PE 36:0

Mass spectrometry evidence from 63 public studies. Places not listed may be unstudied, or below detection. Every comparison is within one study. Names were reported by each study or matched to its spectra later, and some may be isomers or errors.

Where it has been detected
* blood plasma (Homo sapiens) — 13 studies
* blood plasma (Mus musculus) — 5 studies
* liver (Mus musculus) — 5 studies
* feces (Homo sapiens) — 3 studies
* retina (Mus musculus) — 3 studies
* sciatic nerve (Mus musculus) — 3 studies
* blood serum (Homo sapiens) — 2 studies
* Huh-7 Lok cells (Homo sapiens) — 2 studies
* left ventricle (Homo sapiens) — 2 studies
* brain (Mus musculus) — 2 studies
* kidney (Mus musculus) — 2 studies
* skeletal muscle (Mus musculus) — 2 studies
* cecal contents (Mus musculus) — 2 studies
* blood serum (Mus musculus) — 2 studies
* basal ganglia (Mus musculus) — 2 studies
* cerebellum (Mus musculus) — 2 studies
* cerebral cortex (Mus musculus) — 2 studies
* hippocampus (Mus musculus) — 2 studies
* hypothalamus (Mus musculus) — 2 studies
* medulla (Mus musculus) — 2 studies
* midbrain (Mus musculus) — 2 studies
* olfactory bulb (Mus musculus) — 2 studies
* pons (Mus musculus) — 2 studies
* thalamus (Mus musculus) — 2 studies
* eggs (Aedes albopictus) — 1 study
* head (Drosophila melanogaster) — 1 study
* Huh7 cells (Homo sapiens) — 1 study
* vitreous humor (Homo sapiens) — 1 study
* subcutaneous adipose tissue (Homo sapiens) — 1 study
* GSC 8-11 cells (Homo sapiens) — 1 study
* pancreatic cyst fluid (Homo sapiens) — 1 study
* skeletal muscle (Homo sapiens) — 1 study
* muscle (Homo sapiens) — 1 study
* prostate (Homo sapiens) — 1 study
* hepatocytes (Homo sapiens) — 1 study
* umbilical cord blood plasma (Homo sapiens) — 1 study
* cord blood plasma (Homo sapiens) — 1 study
* thyroid (Homo sapiens) — 1 study
* frontal cortex (Homo sapiens) — 1 study
* HT-1080 cells (Homo sapiens) — 1 study
* small intestine (Mus musculus) — 1 study
* dorsal root ganglion (Mus musculus) — 1 study
* heart (Mus musculus) — 1 study
* epididymal adipose tissue (Mus musculus) — 1 study
* RAW264.7 cells (Mus musculus) — 1 study
* entorhinal cortex (Mus musculus) — 1 study
* primary visual cortex (Mus musculus) — 1 study
* cortical neurons (Mus musculus) — 1 study
* CH12 cells (Mus musculus) — 1 study
* spinal cord (Mus musculus) — 1 study
* CD4+ T cells (Mus musculus) — 1 study
* portal vein plasma (Mus musculus) — 1 study
* distal colon (Rattus norvegicus) — 1 study
* colon (Rattus norvegicus) — 1 study
* intestinal neoplasm (Rattus norvegicus) — 1 study
* feces (microbial community with Homo sapiens) — 1 study

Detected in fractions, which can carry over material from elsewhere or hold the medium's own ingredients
* corpus luteum, lipid droplets (Bos taurus) — 1 study
* frontal cortex, extracellular vesicles (Homo sapiens) — 1 study
* RAW264.7 cells, dense microsomes (Mus musculus) — 1 study
* RAW264.7 cells, mitochondria (Mus musculus) — 1 study
* RAW264.7 cells, nucleus (Mus musculus) — 1 study
* RAW264.7 cells, plasma membrane (Mus musculus) — 1 study
* kidney cortex, mitochondria (Rattus norvegicus) — 1 study

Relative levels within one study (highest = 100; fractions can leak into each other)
* Mus musculus: cerebellum 100, midbrain 76, basal ganglia 72, cerebral cortex 71, down to medulla 46

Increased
* blood plasma of healthy adult volunteers; enteral nutrition diet vs omnivore diet, day 5: 1.6-fold (n=9)
* cecal contents of C57BL/6J mice; high-fat diet (placebo water) vs chow diet: 6.4-fold (n=3)
* stool of healthy adult volunteers; exclusive enteral nutrition diet vs omnivore diet: 5.1-fold (n=10)
* left supraspinatus muscle of rats; 10 days after rotator cuff tear vs before tear: 2.2-fold (n=5)
* left supraspinatus muscle of rats; 60 days after rotator cuff tear vs before tear: 2.1-fold (n=5)

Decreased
* atria of approximately 20-week-old female FVB/N mice; dnPI3K transgene (homozygous) vs non-transgenic, females: 1.8-fold (n=10)
* atria of approximately 20-week-old male FVB/N mice; dnPI3K transgene (homozygous) vs non-transgenic, males: 1.8-fold (n=7)
* blood plasma of healthy adult volunteers; vegan diet vs omnivore diet, day 5: 3.6-fold (n=9)
* feces of infants and young children; age 24 months vs birth: 3.8-fold (n=40)
* liver of pregnant mice at gestational day 17; LPS (5 h) vs vehicle: 1.5-fold (n=7)
* femoral muscle of male C57BL/6J mice; aged (112 weeks) vs young (8 weeks): 2.6-fold (n=5)
* small intestine of 8-10 week old male C57BL/6J mice; Fads2 knockout vs wild type: 4.4-fold (n=3)
* ventricles of approximately 20-week-old female FVB/N mice; caPI3K transgene (homozygous) vs non-transgenic, females: 1.6-fold (n=12)